== rplX – 50S ribosomal protein L24 in Vibrio parahaemolyticus ==

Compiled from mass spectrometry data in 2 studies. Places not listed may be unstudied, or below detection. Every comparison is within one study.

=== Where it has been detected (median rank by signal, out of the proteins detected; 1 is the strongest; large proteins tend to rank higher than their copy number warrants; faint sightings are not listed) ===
• biofilm	#96 of 1600 (1 study)
• cultured cells	#240 of 2200 (1 study)

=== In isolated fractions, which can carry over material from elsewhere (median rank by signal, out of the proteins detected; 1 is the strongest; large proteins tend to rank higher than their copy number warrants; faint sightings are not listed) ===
• cultured cells, culture medium	#320 of 1200 (1 study)